**Ints3 (Integrator complex subunit 3) in Mus musculus**

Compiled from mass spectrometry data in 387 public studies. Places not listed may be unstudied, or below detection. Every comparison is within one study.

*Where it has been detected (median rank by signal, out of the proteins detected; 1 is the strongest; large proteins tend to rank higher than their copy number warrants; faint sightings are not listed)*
- lung adenocarcinoma cells [#140 of 5500 (1 study)]
- Hepa 1-6 cells [#270 of 7800 (1 study)]
- immortalized macrophages [#620 of 4900 (1 study)]
- pluripotent stem cells [#780 of 7000 (1 study)]
- MIN6 cells [#800 of 5600 (2 studies, 390 to 1200)]
- embryo head [#1100 of 7400 (1 study)]
- B cells [#1100 of 6800 (2 studies, 590 to 1600)]
- ML-1 cells [#1200 of 7000 (1 study)]
- somites [#1300 of 7500 (1 study)]
- activated B cells [#1300 of 7800 (2 studies, 1100 to 1500)]
- anterior presomitic mesoderm [#1300 of 7500 (1 study)]
- iKras PDAC cells [#1100 of 5100 (1 study)]
- small intestine epithelium [#1100 of 4900 (1 study)]
- B16-F10 cells [#1400 of 7400 (1 study)]
- spleen B cells [#1300 of 5900 (2 studies, 1200 to 1400)]
- posterior presomitic mesoderm [#1500 of 7400 (1 study)]
- gastruloids [#1200 of 5000 (1 study)]
- neocortex [#1200 of 5100 (1 study)]
- T-cell blasts [#1100 of 4100 (1 study)]
- AML cells [#1300 of 5600 (1 study)]
- head [#1400 of 5800 (1 study)]
- CGR8 cells [#1400 of 6000 (1 study)]
- pancreas [#1600 of 7000 (3 studies, 420 to 3700)]
- Th2 cells [#1600 of 7200 (2 studies, 1400 to 1800)]
- dentate gyrus granule cell layer [#1200 of 3700 (1 study)]
- colon epithelium (Mus musculus with Citrobacter rodentium) [#1600 of 6300 (1 study)]
- bone marrow pro/pre-B cells [#1300 of 4200 (1 study)]
- lymph node T cells [#1700 of 7000 (1 study)]
- spermatocytes [#1700 of 7000 (1 study)]
- Ba/F3 cells [#1500 of 4900 (3 studies, 1400 to 1600)]
- CD4+ T cells [#1800 of 7100 (7 studies, 1200 to 3200)]
- blood progenitor cells [#1900 of 8300 (1 study)]
- GT1-7 cells [#1400 of 4200 (1 study)]
- fibroblasts [#1700 of 6400 (2 studies, 1100 to 2300)]
- Th17 cells [#1500 of 4600 (2 studies, 1100 to 1800)]
- embryo [#1600 of 5700 (1 study)]
- naive CD8+ T cells [#1500 of 4700 (2 studies, 1400 to 1600)]
- subcutaneous adipose tissue [#2100 of 8700 (1 study)]
- kidney medullary cells [#1500 of 4200 (1 study)]
- spinal cord macrophages [#2100 of 8400 (1 study)]
- activated CD4+ T cells [#1600 of 4600 (2 studies)]
- retinal progenitor cells [#1600 of 4700 (1 study)]
- lineage-negative bone marrow cells [#1500 of 4000 (1 study)]
- cortical neurons (Mus musculus with West Nile virus) [#1700 of 4800 (1 study)]
- visceral adipose tissue [#2200 of 8700 (1 study)]
- spinal cord neural stem cells [#1800 of 5400 (1 study)]
- liver endothelial cells [#1600 of 4100 (1 study)]
- CD8+ T cells [#2000 of 6600 (13 studies, middle half 1700 to 2400)]
- MutuDC cells [#2000 of 6400 (1 study)]
- mIMCD-3 cells [#1800 of 5100 (2 studies, 1200 to 2400)]
- AML12 cells [#1600 of 4100 (3 studies, 820 to 3400)]
- round spermatids [#2000 of 6100 (2 studies, 1300 to 2700)]
- naive CD4+ T cells [#1400 of 3100 (3 studies, 930 to 2000)]
- forebrain [#2200 of 7600 (1 study)]
- glomeruli [#2600 of 9700 (1 study)]
- embryonic stem cells [#1800 of 5000 (25 studies, middle half 1300 to 2300)]
- cytotoxic T cells [#2100 of 6600 (5 studies, 1900 to 2200)]
- fetal liver HSPCs [#1600 of 3800 (1 study)]
- pancreatic islets [#2200 of 7200 (4 studies, 1400 to 2700)]
- E0771 cells [#2000 of 6000 (1 study)]
- bone marrow inflammatory monocytes [#2100 of 6700 (1 study)]
- Hoxb8 progenitor cells [#1800 of 4800 (1 study)]
- MEF cells [#1900 of 5100 (1 study)]
- activated splenocytes [#1900 of 5000 (1 study)]
- induced regulatory T cells [#1600 of 3800 (1 study)]
- spermatogonia [#2100 of 5900 (2 studies, 1100 to 3100)]
- spleen T cells [#1500 of 3300 (1 study)]
- intestinal epithelial cells [#2300 of 7300 (1 study)]
- colon epithelial cells [#1900 of 4700 (5 studies, 1400 to 3200)]
- colon [#2500 of 8200 (4 studies, 860 to 3000)]
- cancer-associated fibroblasts [#2000 of 5500 (1 study)]
- forebrain excitatory neurons [#1900 of 4700 (1 study)]
- marginal zone B cells [#1900 of 4900 (1 study)]
- C2C12 cells [#2100 of 6100 (2 studies, 2100 to 2200)]
- splenic marginal zone B cells [#1900 of 4900 (1 study)]
- thymus [#2500 of 7900 (2 studies, 2400 to 2500)]
- intestinal organoids [#2000 of 5300 (2 studies)]
- bone marrow neutrophils [#1700 of 3800 (2 studies, 1600 to 1800)]
- spinal cord stem cell cultures [#2000 of 4900 (1 study)]
- B16 cells [#2100 of 5600 (1 study)]
- LLC cells [#2100 of 5500 (1 study)]
- ileum [#2300 of 6100 (1 study)]
- T cells [#2300 of 6100 (3 studies, 1600 to 2300)]
- podocytes [#2500 of 7400 (1 study)]
- distal colon [#2200 of 6000 (1 study)]
- preosteoclasts [#2200 of 5600 (1 study)]
- NSC-34 cells [#2300 of 6300 (1 study)]
- neural stem cells [#1900 of 4000 (3 studies, 1800 to 2600)]
- KPK cells [#1800 of 3700 (1 study)]
- immortalized bone marrow-derived macrophages [#2100 of 5100 (3 studies, 2100 to 3400)]
- mammary tumor cells [#1500 of 2700 (1 study)]
- KP-1 cells [#1800 of 3600 (1 study)]
- mini-oocytes [#2300 of 6000 (1 study)]
- embryonic cerebral cortex [#2400 of 6200 (2 studies, 2200 to 2600)]
- neuroblastoma tumor [#2800 of 8200 (2 studies, 2600 to 2900)]
- Pfa1 embryonic fibroblasts [#1600 of 2800 (1 study)]
- proximal colon [#2400 of 5900 (1 study)]
- hippocampal CA pyramidal cell layer [#1900 of 3800 (1 study)]
- preMegE bone marrow progenitors [#2000 of 4200 (1 study)]
- forearm bone [#2500 of 6400 (1 study)]
- preCFU-E bone marrow progenitors [#2100 of 4400 (1 study)]
- bone marrow [#2500 of 6200 (3 studies, 1800 to 4200)]
- LM3 cells [#2400 of 5800 (1 study)]
- muscle stem cells [#2500 of 5900 (2 studies, 2100 to 2900)]
- paw skin [#2700 of 6900 (2 studies, 1600 to 3800)]
- forepaw [#1900 of 3500 (1 study)]
- back skin [#2000 of 3600 (1 study)]
- embryonic fibroblasts [#2600 of 6400 (19 studies, middle half 1400 to 2900)]
- spleen [#3000 of 8100 (7 studies, 2500 to 3900)]
- activated T cells [#1600 of 2300 (1 study)]
- osteoclasts [#1900 of 3400 (1 study)]
- lymph node fibroblastic reticular cells [#1700 of 2800 (1 study)]
- small cell lung cancer cells [#2500 of 5700 (1 study)]
- Paneth cells (Mus musculus with Salmonella enterica) [#2300 of 4600 (1 study)]
- hepatocytes [#2800 of 7100 (2 studies, 1900 to 3700)]
- N9 microglia [#2700 of 6300 (1 study)]
- calvaria [#2300 of 4600 (1 study)]
- Neuro-2a cells [#2900 of 7200 (2 studies, 2800 to 2900)]
- IMG microglial cells [#3000 of 7700 (2 studies, 2500 to 3400)]
- pelvis [#2700 of 6100 (1 study)]
- tendon [#2100 of 3600 (1 study)]
- pancreatic epithelial cells [#2500 of 5400 (1 study)]
- brown adipose tissue [#2600 of 6000 (3 studies, 2600 to 3800)]
- Paneth cells [#2300 of 4600 (1 study)]
- primary neurons [#3300 of 9200 (1 study)]
- liver sinusoidal endothelial cells [#2800 of 6500 (1 study)]
- CLU177 cells [#2200 of 4100 (1 study)]
- glomerular endothelial cells [#2200 of 4000 (1 study)]
- NIH-3T3 cells [#2600 of 5700 (5 studies, 2100 to 3000)]
- RAW264.7 cells [#2500 of 5300 (3 studies, 1700 to 3500)]
- lung neutrophils [#2300 of 4200 (1 study)]
- lung fibroblasts [#3000 of 7100 (1 study)]
- lung tumor [#2500 of 5000 (2 studies, 1600 to 3400)]
- bEnd.3 cells [#2600 of 5300 (2 studies, 1900 to 3300)]
- lung [#2900 of 6500 (12 studies, middle half 2700 to 3600)]
- MH22a cells [#2800 of 6300 (1 study)]
- mesangial cells [#2100 of 3500 (1 study)]
- Hoxb8-derived neutrophils [#2200 of 3900 (1 study)]
- Pfa1 cells [#2300 of 4100 (1 study)]
- femur [#2900 of 6200 (1 study)]
- pericytes [#2600 of 5000 (1 study)]
- primary myoblasts [#2600 of 5000 (2 studies, 1300 to 3900)]
- NCU10K cells [#2200 of 3600 (1 study)]
- natural killer cells [#2500 of 4600 (1 study)]
- pre-B cells [#2100 of 3100 (1 study)]
- inhibitory forebrain neurons [#2300 of 3800 (1 study)]
- hepatoma cells [#3500 of 8600 (1 study)]
- striatum [#3100 of 6500 (3 studies, 2900 to 4000)]
- granulosa cells [#2200 of 3200 (1 study)]
- blastocyst [#2700 of 5100 (2 studies, 2000 to 3400)]
- macrophages [#2800 of 5500 (2 studies, 2800 to 2900)]
- ovary [#3200 of 6900 (2 studies, 2100 to 4200)]
- Y1 cells [#2200 of 3400 (1 study)]
- neural retina [#3000 of 6200 (2 studies, 2700 to 3400)]
- pancreatic cancer cells [#3300 of 7100 (1 study)]
- gastric epithelial cells [#2600 of 4400 (1 study)]
- retina [#3100 of 6100 (5 studies, 2700 to 3900)]
- testis [#3300 of 6600 (6 studies, 930 to 4800)]
- blood basophils [#2400 of 3700 (1 study)]
- gonadal white adipocytes [#3500 of 7600 (1 study)]
- BMA3.1A7 cells [#3000 of 5500 (1 study)]
- small intestine [#3200 of 6000 (2 studies, 3000 to 3300)]
- microglia [#3200 of 6100 (8 studies, middle half 2100 to 4000)]
- cortical cultures (Mus musculus with Human alphaherpesvirus 1) [#2700 of 4100 (1 study)]
- skeletal muscle [#3600 of 7500 (2 studies, 3200 to 4100)]
- liver [#3300 of 6100 (32 studies, middle half 2500 to 3700)]
- jejunum [#3700 of 7600 (2 studies, 3000 to 4400)]
- bone marrow monocytes [#2700 of 4100 (1 study)]
- blood myeloid cells [#3300 of 6000 (1 study)]
- cardiac outflow tract [#3400 of 6200 (1 study)]
- J774A.1 cells [#3300 of 5900 (1 study)]
- cortical neurons [#3300 of 6000 (5 studies, 1200 to 4000)]
- hematopoietic progenitor cells [#3500 of 6600 (1 study)]
- kidney tubules [#3300 of 6100 (2 studies, 2300 to 4300)]
- alveolar macrophages [#2700 of 4000 (1 study)]
- bone marrow-derived macrophages [#3500 of 6300 (5 studies, 1900 to 4400)]
- hippocampal neurons [#3700 of 7300 (2 studies, 3300 to 4200)]
- prefrontal cortex [#3100 of 5100 (3 studies, 1400 to 3700)]
- stomach [#3800 of 7700 (3 studies, 3000 to 4300)]
- cortical GFP-negative cells [#3000 of 4700 (1 study)]
- cerebellum [#3600 of 6600 (5 studies, 3100 to 4900)]
- heart [#3500 of 6200 (4 studies, 2900 to 3900)]
- large intestine [#3900 of 7300 (1 study)]
- BV-2 cells [#3600 of 6200 (3 studies, 3400 to 3900)]
- γδT17 cells [#3600 of 6100 (1 study)]
- kidney glomerulus [#4300 of 8800 (1 study)]
- midbrain [#3300 of 5100 (1 study)]
- cortical astrocytes [#3700 of 6500 (1 study)]
- skin fibroblasts [#3400 of 5400 (1 study)]
- pancreatic cancer organoids [#3300 of 5100 (1 study)]
- glomerulus [#4000 of 7400 (2 studies)]
- colon (Mus musculus with Citrobacter rodentium) [#3200 of 4700 (1 study)]
- splenic red pulp macrophages [#3800 of 6400 (1 study)]
- cerebral cortex [#3900 of 6900 (4 studies, 1200 to 4300)]
- tenocytes [#3700 of 6200 (1 study)]
- intestine [#4200 of 7800 (2 studies, 4100 to 4300)]
- thalamus [#4500 of 8800 (1 study)]
- kidney [#4000 of 7000 (8 studies, middle half 3100 to 4500)]
- thoracic aorta [#4300 of 7900 (1 study)]
- hippocampus [#4000 of 6700 (6 studies, 2700 to 4500)]
- brain endothelial cells [#3900 of 6400 (2 studies, 3800 to 4000)]
- brain [#4000 of 6600 (13 studies, middle half 3500 to 4400)]
- dorsal root ganglion [#4300 of 7600 (2 studies, 3700 to 4800)]
- cultured microglia [#4300 of 7000 (1 study)]
- hypothalamus [#4100 of 6300 (1 study)]
- cortex [#4200 of 6700 (1 study)]
- peritoneal macrophages [#4300 of 6800 (1 study)]
- epididymal white adipose tissue [#4300 of 6700 (2 studies, 3900 to 4800)]
- adipose tissue [#4300 of 6500 (1 study)]

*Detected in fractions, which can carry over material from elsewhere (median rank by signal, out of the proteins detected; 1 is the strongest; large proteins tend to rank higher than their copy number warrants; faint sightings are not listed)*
- C2C12 cells, nucleus [#330 of 5800 (1 study)]
- embryonic stem cells, nuclear extract [#420 of 3200 (2 studies, 310 to 540)]
- pluripotent stem cells, chromatin [#570 of 5600 (1 study)]
- forebrain excitatory neurons, nucleus [#380 of 2100 (1 study)]
- brain, pericentric heterochromatin [#440 of 2800 (1 study)]
- liver, pericentric heterochromatin [#450 of 2100 (1 study)]
- early differentiated embryonic stem cells, chromatin [#810 of 4200 (1 study)]
- embryonic stem cells, nucleus [#840 of 4200 (3 studies, 750 to 1100)]
- brain, nucleus [#740 of 3100 (1 study)]
- epiblast stem cells, chromatin [#860 of 4000 (1 study)]
- brain endothelial cells, extracellular vesicles [#960 of 4900 (1 study)]
- embryonic stem cells, chromatin [#900 of 3900 (4 studies, 550 to 1500)]
- liver, nucleus [#770 of 2800 (1 study)]

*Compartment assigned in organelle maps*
- nucleus, non-chromatin [E14TG2a cells]
- nucleus, including nuclear pore complex [cortical neurons]
- nucleus [liver]

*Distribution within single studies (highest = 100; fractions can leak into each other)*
- microglia 100, BV-2 cells 37, cultured microglia 22
- bone marrow 100, spleen 91, lung 71, small intestine 68, down to kidney 36
- paw skin 100, dorsal root ganglion 13, dorsal spinal cord 8
- fractions of neural stem cells: nucleus 100, whole 23, cytosol 17

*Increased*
- secreted proteins in concentrated culture supernatant of mouse 9091 pancreatic cancer cells | trametinib plus nintedanib (3 days) vs untreated | quantified only in 9091 day 3 (n=3)
- secreted proteins in concentrated culture supernatant of mouse 9091 pancreatic cancer cells | trametinib plus nintedanib (7 days) vs untreated | quantified only in 9091 day 7 (n=3)
- blastocysts from C57BL/6J female x PWK/PhJ male mice, cultured in vitro from 8-cell embryos vs full-grown oocytes of C57BL/6J female mice | blastocyst vs full-grown oocyte | quantified only in Blastocyst (n=2)
- EpCAM+ colonic epithelial cells sorted from distal colon of C57BL/6 mice | wild-type C. rodentium-attached cells (6 dpi) vs uninfected | 1.5x (n=3)
- EpCAM+ colonic epithelial cells sorted from distal colon of C57BL/6 mice | CRM12 C. rodentium-attached cells (6 dpi) vs uninfected | 1.4x (n=3)
- CD11b-positive microglia isolated from cerebrum of mice | APP NL-G-F knock-in vs wild type, 12 months old | 1.6x (n=3)

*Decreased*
- cytoplasmic fraction of bone marrow cells from INR leukemic mice co-cultured with bone marrow endothelial cells | Compound 27 Elovl1 inhibitor (5 days) vs vehicle | 1.6x (n=3)
- brain of C57BL/6J mice | 4 weeks vs 1 week of age | 1.8x (n=9)
- mouse Hepa1-6 hepatoma cells | 6-AN/Cys@ZIF-8 (24 h) vs untreated | 1.8x (n=4)
- immortalized mouse macrophages (wild type) | LPS (6 h) vs untreated | 3.2x (n=3)
- immortalized mouse macrophages (wild type) | LPS (24 h) vs untreated | 3.4x (n=3)
- mini-gut organoids grown from mouse Lgr5+ intestinal stem cells in Matrigel | differentiated enterocyte-like state (Wnt inhibition with IWP-2) vs crypt-like state (Wnt stimulation with CHIR99021) | 1.5x (n=3)
- mini-gut organoids grown in Matrigel from mouse Lgr5+ intestinal stem cells | differentiated (Wnt inhibition, IWP-2) vs crypt-like (Wnt stimulation, CHIR99021) | 1.5x (n=3)
- kidney of C57BL/6J mice | 4 weeks vs 1 week of age | 1.7x (n=10)
- Slc33a1 knockout KPK mouse lung cancer cells | Slc33a1 knockout with empty vector vs Slc33a1 cDNA add-back | 1.6x (n=3)
- cultured primary mouse mast cells | IgE and IL-4 vs untreated | 1.8x (n=4)
- neocortex lysate of CD-1 mice | E15.5 vs E14 | 1.5x (n=3)
- pancreatic islets of female mice | beta-cell Vps41 knockout vs floxed control | 1.6x (n=3)
- mouse RAW264.7 macrophage cell line | IFN-γ and LPS (24 h) vs untreated | 2x (n=3, technical repeats)

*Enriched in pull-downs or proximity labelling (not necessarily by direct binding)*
- anti-FLAG pull-downs from nuclear extracts of mouse E14 embryonic stem cells | Mta3-FLAG pull-down vs untagged control pull-down | quantified only in Mta3 bait (n=3, technical repeats)
- anti-FLAG pull-downs from nuclear extracts of mouse embryonic stem cells | Flag-SUZ12-L pull-down vs untagged Suz12 knockout | 7.4x (n=3)
- chromatin immunoprecipitates from formaldehyde-crosslinked liver of C57BL/6N mice | BMAL1 pull-down vs IgG control, ZT7 | quantified only in BMAL1 ZT7 (n=4)
- chromatin immunoprecipitates from formaldehyde-crosslinked liver of C57BL/6N mice | CLOCK pull-down vs IgG control, ZT7 | quantified only in CLOCK ZT7 (n=4)
- anti-PROX1 and control IgG chromatin pull-downs from crosslinked nuclear extracts of liver of adult C57BL/6N mice | PROX1 pull-down vs control IgG | quantified only in PROX1 (n=4)
- nucleic acid affinity pull-downs from lysates of mouse RAW 264.7 macrophages | double-stranded ISD vs single-stranded ISD DNA | 2.6x (n=4)

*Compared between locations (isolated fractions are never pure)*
- Mus musculus | cerebellum vs frontal cortex | 1.6x higher (n=8)
- Mus musculus | dentate gyrus granule cells vs CA pyramidal cells | 2.3x higher (n=2)
- Mus musculus nuclear extract | kidney vs liver, ZT4 | 2.2x lower (n=3)
- Mus musculus nuclear extract | kidney vs liver, ZT7 | 1.8x lower (n=3)
- Mus musculus nuclear extract | lung vs liver, ZT7 | 1.6x lower (n=3)
- mouse neural stem cells | nucleus vs whole cell input | 4.2x higher (n=4)
- mouse neural stem cells | nucleus vs cytosol | 5.6x higher (n=4)
- Mus musculus T-cell blasts | TIS vs parental cell lysate | 2.7x lower (n=3)
- Mus musculus T-cell blasts | TIS vs parental cell lysate | 2.2x lower (n=3)
- Mus musculus T-cell blasts | exosomes vs parental cell lysate | 8.7x lower (n=3)

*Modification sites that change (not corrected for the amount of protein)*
- S1033 phosphorylation (Q7TPD0): mouse 3T3-L1 adipocytes differentiated in culture | insulin (100 nM, 10 min) vs no insulin, in control cells | 8.7x higher (n=6)
- S1033 phosphorylation (Q7TPD0): mouse 3T3-L1 adipocytes differentiated in culture | chronic insulin vs untreated, both insulin-stimulated | 3x lower (n=4)
- S1033 phosphorylation (Q7TPD0): Erk1-knockout, Erk2-null mouse embryonic stem cells expressing analogue-sensitive Erk2 Q103A and inducible cRAF-ErT2 | 4OHT induction of cRAF-ErT2 (2 h) vs non-induced, both with DMSO | 1.8x higher (n=3)
- S1033 phosphorylation (Q7TPD0): Erk1-knockout, Erk2-null mouse embryonic stem cells expressing analogue-sensitive Erk2 Q103A and inducible cRAF-ErT2 | 1-NM-PP1 vs DMSO pretreatment, both with 4OHT induction | 2.2x lower (n=3)
- S1033 and/or S1038 phosphorylation (Q7TPD0): mouse Ba/F3 pro-B cells expressing JAK2 | ruxolitinib and EPO vs EPO alone, wild-type JAK2 | 3x lower (n=4)
- S1034 phosphorylation (Q7TPD0): mouse 3T3-L1 adipocytes differentiated in culture | insulin (100 nM, 10 min) vs no insulin, in control cells | 14x higher (n=6)
- S1038 phosphorylation (Q7TPD0): mouse 3T3-L1 adipocytes differentiated in culture | insulin (100 nM, 10 min) vs no insulin, in control cells | 12x higher (n=6)
- S1038 phosphorylation (Q7TPD0): mouse 3T3-L1 adipocytes differentiated in culture | chronic insulin vs untreated, both insulin-stimulated | 6.7x lower (n=4)
- S1040 phosphorylation (Q7TPD0): mouse 3T3-L1 adipocytes differentiated in culture | insulin (100 nM, 10 min) vs no insulin, in control cells | 16x higher (n=6)
- S1040 phosphorylation (Q7TPD0): mouse 3T3-L1 adipocytes differentiated in culture | chronic insulin vs untreated, both insulin-stimulated | 3.1x lower (n=4)
- S1040 phosphorylation (Q7TPD0): mouse Ba/F3 pro-B cells expressing JAK2 | ruxolitinib and EPO vs EPO alone, wild-type JAK2 | 3.1x lower (n=4)
- S500 phosphorylation (Q7TPD0): mouse 3T3-L1 adipocytes differentiated in culture | chronic insulin vs untreated, both insulin-stimulated | 1.6x lower (n=4)
- S500 phosphorylation (Q7TPD0): mouse Ba/F3 cells expressing FLT3-ITD with the insertion in the juxtamembrane domain | quizartinib (24 h) vs untreated | 1.9x higher (n=4)
- S993 phosphorylation (Q7TPD0): mouse Ba/F3 pro-B cells expressing JAK2 | JAK2 V617F vs wild-type JAK2, both untreated | 2x lower (n=4)
- S993 phosphorylation (Q7TPD0): mouse Ba/F3 pro-B cells expressing JAK2 | ruxolitinib and EPO vs EPO alone, wild-type JAK2 | 1.6x lower (n=4)
- S993 phosphorylation (Q7TPD0): ULK1/ULK2 double knockout mouse embryonic fibroblasts | HBSS starvation (1 h) vs fed DMEM, in ULK1-re-expressing cells | 1.7x lower (n=5)
- S993 phosphorylation (Q7TPD0): mouse NIH3T3 cell clones stably expressing human Erk1 | day 3 vs day 1 after plating, Erk1 R84H | 1.7x lower (n=3)